== CTHT_0046280 AMP-activated protein kinase glycogen-binding domain-containing protein in Chaetomium thermophilum [G0S9L1] ==

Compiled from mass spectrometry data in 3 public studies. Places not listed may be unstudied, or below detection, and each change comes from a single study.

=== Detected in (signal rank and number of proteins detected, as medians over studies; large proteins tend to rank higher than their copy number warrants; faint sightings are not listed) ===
• cultured cells — #380 of 5000 (1 study)
• mycelium — #440 of 3700 (1 study)

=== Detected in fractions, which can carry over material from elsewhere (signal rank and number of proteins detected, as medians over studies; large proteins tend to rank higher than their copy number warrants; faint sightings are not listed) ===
• cultured cells, high-molecular-weight SEC fractions — #120 of 3000 (1 study)